# NDUFAB1 (Acyl carrier protein, mitochondrial) in Homo sapiens (entries 1 to 249 of 749)

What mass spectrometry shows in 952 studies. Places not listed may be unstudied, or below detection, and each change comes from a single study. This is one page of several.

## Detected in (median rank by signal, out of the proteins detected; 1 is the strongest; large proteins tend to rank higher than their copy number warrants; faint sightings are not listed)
- right atrial appendage	no. 170 of 3900 (1 study)
- AMO-1 cells	no. 200 of 5300 (1 study)
- A375R cells	no. 220 of 5600 (1 study)
- IMR-90 cells	no. 270 of 7500 (1 study)
- SK-BR-3 cells	no. 240 of 5600 (3 studies, 200 to 2300)
- jejunal enterocytes	no. 250 of 6200 (1 study)
- right ventricle myocardium	no. 170 of 2600 (1 study)
- QH cells	no. 200 of 3500 (1 study)
- left ventricle myocardium	no. 180 of 2700 (3 studies, 38 to 820)
- HMy2.C1R cells	no. 310 of 7700 (1 study)
- NBL-S cells	no. 220 of 3900 (1 study)
- OV231 cells	no. 310 of 7200 (1 study)
- interventricular septum	no. 280 of 5400 (1 study)
- BT40 cells	no. 290 of 4600 (1 study)
- Huh7 xenograft tumor (Homo sapiens with Mus musculus)	no. 290 of 4400 (1 study)
- NLF cells	no. 260 of 3600 (1 study)
- left ventricle	no. 320 of 5000 (5 studies, 110 to 720)
- KM12 cells	no. 380 of 6700 (1 study)
- NCI-H660 cells	no. 480 of 9500 (1 study)
- left atrium	no. 370 of 5300 (1 study)
- colon cancer cells	no. 400 of 6100 (1 study)
- mature monocyte-derived dendritic cells (Homo sapiens with human herpesvirus 2)	no. 320 of 3800 (1 study)
- Merkel cell carcinoma xenograft tumor (Homo sapiens with Mus musculus)	no. 550 of 11000 (1 study)
- SCC-25 cells	no. 310 of 3300 (1 study)
- monocyte-derived mature dendritic cells (Homo sapiens with Human alphaherpesvirus 2)	no. 350 of 3900 (1 study)
- neural retina	no. 170 of 810 (1 study)
- jejunal enteroids	no. 490 of 6700 (1 study)
- iPSC-derived cardiomyocytes	no. 480 of 6200 (5 studies, 250 to 1500)
- OVCAR-8 cells	no. 480 of 6000 (1 study)
- HMC3 cells	no. 590 of 8100 (2 studies, 450 to 720)
- H460 cells	no. 360 of 3000 (1 study)
- keratinocytes	no. 420 of 4000 (3 studies, 380 to 2000)
- 143B cells	no. 460 of 4500 (1 study)
- H1975 cells	no. 380 of 3000 (1 study)
- monocyte-derived mature dendritic cells (Homo sapiens with Human alphaherpesvirus 1)	no. 430 of 3900 (1 study)
- jejunal mucosa	no. 560 of 6400 (1 study)
- KCNR cells	no. 660 of 8700 (1 study)
- IMR-32 cells	no. 400 of 3200 (1 study)
- muscle-tendon tissue	no. 400 of 3000 (1 study)
- right atrium	no. 530 of 5200 (2 studies, 380 to 680)
- MAST109 cells	no. 690 of 8700 (1 study)
- monocyte-derived mature dendritic cells	no. 460 of 3900 (1 study)
- PEO1 cells	no. 590 of 6300 (1 study)
- skeletal muscle fibers	no. 350 of 2200 (7 studies, 150 to 1300)
- HSC-6 cells	no. 430 of 3200 (1 study)
- EBC-1 cells	no. 540 of 5000 (2 studies, 460 to 620)
- mature monocyte-derived dendritic cells	no. 470 of 3800 (1 study)
- hESC-derived organoids	no. 650 of 7200 (1 study)
- mature monocyte-derived dendritic cells (Homo sapiens with human herpesvirus 1)	no. 480 of 3800 (1 study)
- PeTa cells	no. 480 of 3700 (1 study)
- OV81.2 cells	no. 680 of 7200 (1 study)
- pluripotent stem cells	no. 630 of 5600 (1 study)
- Mast97 cells	no. 800 of 8700 (1 study)
- A549-ACE2 cells (Homo sapiens with Severe acute respiratory syndrome-related coronavirus)	no. 680 of 5700 (1 study)
- epithelial cells	no. 480 of 2900 (1 study)
- HCC1937 cells	no. 580 of 4100 (1 study)
- cultured adipocytes	no. 710 of 6000 (1 study)
- DKFZ-BT66 cells	no. 700 of 5700 (1 study)
- pancreatic cancer cell lines	no. 560 of 3500 (1 study)
- DKFZ-BT40 cells	no. 710 of 5600 (1 study)
- mobilized peripheral blood CD34+ cells	no. 880 of 8300 (1 study)
- H441 cells	no. 720 of 5400 (2 studies, 680 to 750)
- bronchoalveolar lavage fluid	no. 670 of 4600 (1 study)
- LS174T cells	no. 680 of 4700 (2 studies, 640 to 730)
- paraganglioma	no. 590 of 3500 (1 study)
- THP-1 cells (Homo sapiens with Mycobacterium marinum)	no. 550 of 3100 (1 study)
- SF188 cells	no. 530 of 2800 (1 study)
- MOLM-13 cells	no. 770 of 5800 (3 studies, 350 to 1600)
- heart	no. 530 of 2800 (5 studies, 91 to 2100)
- glioblastoma primary cells	no. 570 of 3200 (1 study)
- MDA-MB-415 cells	no. 650 of 4000 (1 study)
- 2102Ep cells	no. 590 of 3200 (1 study)
- HEK293T cells (Homo sapiens with Severe acute respiratory syndrome coronavirus 2)	no. 760 of 5200 (1 study)
- germinal vesicle oocytes	no. 820 of 6000 (1 study)
- SK-N-BE(2)-C cells	no. 740 of 4700 (1 study)
- BxPC-3 cells	no. 630 of 3300 (3 studies, 630 to 820)
- 2-cell embryo	no. 850 of 6100 (1 study)
- glioma stem cells	no. 800 of 5300 (2 studies, 630 to 970)
- air-liquid interface bronchial epithelial cultures (Homo sapiens with Rhinovirus C)	no. 480 of 1900 (1 study)
- chronic lymphocytic leukemia cells	no. 700 of 4000 (2 studies, 400 to 1000)
- leukemic stem/progenitor cells	no. 980 of 7800 (1 study)
- A375 cells	no. 860 of 5900 (12 studies, middle half 650 to 1100)
- C3A cells	no. 660 of 3400 (1 study)
- Ramos cells	no. 760 of 4500 (5 studies, 550 to 1100)
- OMM2.5 cells	no. 660 of 3400 (1 study)
- heart left ventricle	no. 630 of 3100 (5 studies, 230 to 810)
- blastocyst	no. 870 of 5800 (1 study)
- acute myeloid leukemia cells	no. 760 of 4300 (1 study)
- Huh7 cells	no. 1000 of 7500 (8 studies, middle half 640 to 2300)
- HepaRG cells	no. 540 of 2200 (3 studies, 500 to 890)
- Flp-In 293 cells	no. 1000 of 7700 (1 study)
- peripheral blood mononuclear cells	no. 900 of 5900 (2 studies, 830 to 980)
- adrenal medulla	no. 580 of 2400 (1 study)
- WaGa cells (Homo sapiens with Merkel cell polyomavirus)	no. 770 of 4200 (1 study)
- pancreatic stellate cells	no. 790 of 4200 (1 study)
- myocardium	no. 650 of 2800 (1 study)
- H1944 cells	no. 640 of 2700 (1 study)
- T-ALL cells	no. 870 of 4800 (2 studies, 710 to 1000)
- patient-derived tumoroids	no. 1000 of 6600 (1 study)
- K562 cells	no. 1100 of 6900 (19 studies, middle half 780 to 1900)
- neuroblastoma cells	no. 790 of 3800 (1 study)
- iPSC-derived neural stem cells	no. 500 of 1500 (1 study)
- OVCAR-3 cells	no. 1100 of 7300 (3 studies, 350 to 1500)
- bone marrow leukemic blasts	no. 600 of 2200 (1 study)
- alveolar type 2 epithelial cells	no. 660 of 2600 (1 study)
- iPSC-derived neural stem cells (Homo sapiens with Zika virus)	no. 500 of 1500 (1 study)
- PNT1A cells	no. 950 of 5300 (1 study)
- cerebral cortex	no. 970 of 5500 (3 studies, 670 to 1700)
- MEG-01 cells	no. 1100 of 7300 (2 studies, 880 to 1400)
- soleus muscle	no. 910 of 4700 (2 studies, 320 to 1500)
- sperm	no. 890 of 4500 (6 studies, 430 to 1400)
- SK-N-SH cells	no. 760 of 3300 (1 study)
- OE33 cells	no. 900 of 4600 (2 studies, 130 to 1700)
- SK-N-SH cells (Homo sapiens with West Nile virus)	no. 760 of 3200 (1 study)
- iPSC-derived neural stem cells (Homo sapiens with Dengue virus)	no. 520 of 1500 (1 study)
- gastric cancer cell lines	no. 1200 of 7500 (1 study)
- 451Lu cells	no. 850 of 4000 (1 study)
- THP-1 macrophages	no. 950 of 4900 (7 studies, 160 to 1200)
- differentiated neural progenitor cells	no. 1100 of 5900 (1 study)
- aortic smooth muscle cells	no. 990 of 5300 (1 study)
- dermal fibroblasts	no. 1100 of 5900 (3 studies, 1000 to 1800)
- 22Rv1 cells	no. 990 of 5200 (7 studies, 230 to 3600)
- RH36 cells	no. 900 of 4300 (1 study)
- MCF-7 cells	no. 920 of 4400 (26 studies, middle half 560 to 1400)
- MKL-1 cells (Homo sapiens with Merkel cell polyomavirus)	no. 870 of 3900 (1 study)
- hepatocyte spheroids	no. 790 of 3200 (3 studies, 550 to 1400)
- H1792 cells	no. 750 of 2900 (1 study)
- SK-N-BE(2) cells (Homo sapiens with Human alphaherpesvirus 3)	no. 1100 of 5600 (1 study)
- U-87 MG cells	no. 1300 of 7900 (2 studies, 690 to 1800)
- aortic valve	no. 880 of 3800 (1 study)
- HEK293 Flp-In cells	no. 1300 of 8400 (1 study)
- T47D cells	no. 880 of 3800 (7 studies, 450 to 2700)
- temporal cortex	no. 1100 of 5300 (1 study)
- monocyte-derived macrophages	no. 1000 of 5000 (8 studies, middle half 630 to 1400)
- THP-1 cells (Homo sapiens with Semliki Forest virus)	no. 1000 of 4900 (1 study)
- SK-N-SH cells (Homo sapiens with Japanese encephalitis virus)	no. 820 of 3200 (1 study)
- HepG2 cells	no. 1100 of 6200 (19 studies, middle half 780 to 1500)
- CD4+ T cells	no. 1300 of 7700 (3 studies, 920 to 4500)
- A549-ACE2 cells (Homo sapiens with Severe acute respiratory syndrome coronavirus 2)	no. 1100 of 5400 (2 studies, 640 to 1500)
- LUHMES cells	no. 1000 of 4700 (2 studies, 990 to 1000)
- colorectal cancer organoids	no. 1200 of 6200 (3 studies, 200 to 2800)
- cerebellar cortex	no. 580 of 1500 (1 study)
- kidney organoids	no. 880 of 3500 (1 study)
- BJ fibroblasts	no. 750 of 2500 (1 study)
- neutrophils	no. 930 of 3800 (2 studies, 860 to 990)
- CuFi-5 cells	no. 920 of 3700 (1 study)
- U1 cells (Homo sapiens with Human immunodeficiency virus 1)	no. 1200 of 6400 (1 study)
- testicular peritubular cells	no. 520 of 1200 (1 study)
- JJN-3 cells	no. 1400 of 8400 (1 study)
- HPAF-II cells	no. 950 of 3800 (2 studies, 740 to 1200)
- LS180 cells	no. 1600 of 11000 (1 study)
- cultured cancer cells	no. 1400 of 8300 (1 study)
- H1299 cells	no. 1300 of 7300 (3 studies, 1000 to 3100)
- LNCaP cells	no. 1300 of 6400 (4 studies, 300 to 2000)
- HL-60 cells	no. 1100 of 5400 (5 studies, 260 to 2900)
- NT2 cells	no. 1200 of 6100 (2 studies, 350 to 2100)
- BeWo b30 cells	no. 1000 of 4000 (1 study)
- RC-K8 cells	no. 1400 of 7800 (1 study)
- KARPAS-45 cells	no. 920 of 3400 (1 study)
- ECRF24 cells	no. 910 of 3300 (1 study)
- A549-ACE2 cells	no. 1200 of 5400 (2 studies, 720 to 1600)
- hippocampus	no. 870 of 3000 (2 studies, 320 to 1400)
- naive T cells	no. 1200 of 5400 (1 study)
- liver	no. 1100 of 5000 (12 studies, middle half 960 to 2000)
- HSB-2 cells	no. 920 of 3300 (1 study)
- iPSC-derived macrophages	no. 1300 of 6400 (2 studies, 1200 to 1400)
- HEK293 cells	no. 1300 of 6200 (36 studies, middle half 680 to 2100)
- SW48 cells	no. 930 of 3400 (1 study)
- HPDE cells	no. 820 of 2500 (1 study)
- cardiac organoids	no. 1200 of 5200 (2 studies, 550 to 1800)
- N/TERT-1 keratinocytes	no. 1400 of 6900 (1 study)
- HSMM-C3 cells	no. 1100 of 4100 (1 study)
- skeletal muscle	no. 760 of 2100 (11 studies, middle half 350 to 980)
- MIA PaCa-2 cells	no. 1200 of 5100 (11 studies, middle half 860 to 2900)
- cardiac endothelial cells	no. 1500 of 8400 (1 study)
- PL45 cells	no. 830 of 2500 (1 study)
- SeAx cells	no. 980 of 3500 (1 study)
- liver endothelial cells	no. 1500 of 8400 (1 study)
- NCI-H1650 cells	no. 960 of 3300 (1 study)
- iPSC-derived cardiac cells	no. 1400 of 6800 (1 study)
- lentoid bodies	no. 1600 of 8700 (1 study)
- glioblastoma stem cells	no. 900 of 2900 (2 studies, 780 to 1000)
- pelvis bone marrow	no. 1200 of 5500 (1 study)
- memory T cells	no. 1200 of 5500 (1 study)
- P12-ICHIKAWA cells	no. 970 of 3300 (1 study)
- femoral artery	no. 1000 of 3600 (1 study)
- HPNE cells	no. 1200 of 4900 (1 study)
- kidney endothelial cells	no. 1600 of 8500 (1 study)
- SUP-T1 cells	no. 950 of 3100 (1 study)
- breast	no. 1200 of 5000 (2 studies, 1100 to 1300)
- visceral adipose tissue	no. 820 of 2300 (3 studies, 790 to 1100)
- NB4 cells	no. 1200 of 4900 (2 studies, 770 to 1600)
- brain endothelial cells	no. 1600 of 8500 (1 study)
- organotypic epidermis	no. 1400 of 6700 (1 study)
- cancer cell lines	no. 1400 of 6600 (1 study)
- Caki-2 cells	no. 990 of 3300 (1 study)
- Hep3B2.1-7 cells	no. 1400 of 6600 (1 study)
- pancreatic duct-like organoids	no. 1100 of 4200 (1 study)
- cerebral organoids	no. 1300 of 5400 (7 studies, 740 to 3100)
- low-grade serous ovarian carcinoma cell lines	no. 1300 of 5500 (1 study)
- HFF-1 cells (Homo sapiens with Human betaherpesvirus 5)	no. 1200 of 5100 (1 study)
- naive pluripotent stem cells	no. 1100 of 4300 (1 study)
- HPB-ALL cells	no. 1000 of 3200 (1 study)
- AML cells	no. 1400 of 6000 (3 studies, 550 to 3200)
- monocyte-derived dendritic cells	no. 810 of 2100 (1 study)
- peripheral blood leukocytes	no. 1100 of 4100 (1 study)
- cervical squamous cell carcinoma cells	no. 1400 of 6300 (1 study)
- CCRF-CEM cells	no. 1100 of 3600 (1 study)
- ALL-SIL cells	no. 1000 of 3300 (1 study)
- SUIT-2 cells	no. 880 of 2500 (1 study)
- amnion	no. 820 of 2100 (1 study)
- CFPAC-1 cells	no. 850 of 2300 (1 study)
- intestine	no. 830 of 2200 (1 study)
- endothelial colony forming cells	no. 1600 of 8300 (1 study)
- MOLT-16 cells	no. 1000 of 3400 (1 study)
- cardiac microtissue	no. 1000 of 3300 (1 study)
- SK-MEL-239 cells	no. 1200 of 4700 (1 study)
- BT-20 cells	no. 1400 of 6000 (2 studies, 1400 to 1500)
- amygdala	no. 760 of 1700 (1 study)
- urinary bladder	no. 1200 of 4600 (1 study)
- esophagus	no. 1400 of 6000 (1 study)
- A2780 cells	no. 1600 of 7300 (3 studies, 1500 to 2400)
- hepatocytes	no. 1100 of 3700 (6 studies, 430 to 1600)
- pancreatic tumor	no. 1700 of 8200 (2 studies, 1100 to 2300)
- frontal cortex	no. 1100 of 3700 (5 studies, 390 to 2000)
- Hs 766T cells	no. 910 of 2400 (2 studies, 720 to 1100)
- SH-SY5Y cells	no. 1600 of 7500 (11 studies, middle half 1200 to 3100)
- lung microvascular endothelial cells	no. 1300 of 4600 (1 study)
- lymphoma cell lines	no. 1800 of 9100 (1 study)
- liver spheroids	no. 1100 of 3700 (2 studies, 430 to 1800)
- blood outgrowth endothelial cells	no. 1700 of 8300 (1 study)
- Panc-1 cells	no. 1400 of 5600 (8 studies, middle half 1100 to 1900)
- SET-2 cells	no. 1400 of 5900 (1 study)
- PEER cells	no. 1100 of 3400 (1 study)
- embryonic stem cells	no. 1700 of 8100 (4 studies, 450 to 3300)
- Jurkat cells	no. 1500 of 6200 (13 studies, middle half 1200 to 1900)
- HGEK-16 gingival keratinocytes (Homo sapiens with Aggregatibacter aphrophilus with Aggregatibacter actinomycetemcomitans)	no. 1100 of 3300 (1 study)
- bronchial epithelial cells (Homo sapiens with Severe acute respiratory syndrome coronavirus 2)	no. 1400 of 5400 (1 study)
- PLB-985 cells	no. 1500 of 5900 (1 study)
- prostate tumor xenograft	no. 740 of 1500 (1 study)
- RD cells	no. 1700 of 7700 (2 studies, 1300 to 2000)
- vertebra bone marrow	no. 1400 of 5400 (1 study)
- LOUCY cells	no. 1200 of 3600 (1 study)
- HaCaT cells	no. 1800 of 8400 (3 studies, 1100 to 1800)
- type 1 skeletal muscle fibers	no. 840 of 1900 (1 study)
- CD8+ T cells	no. 1000 of 2800 (2 studies, 600 to 1400)
- granulosa cells	no. 1200 of 4000 (4 studies, 800 to 2600)
- skin organoid epidermis	no. 1600 of 7100 (1 study)
- HUVEC	no. 1700 of 7500 (4 studies, 1000 to 3000)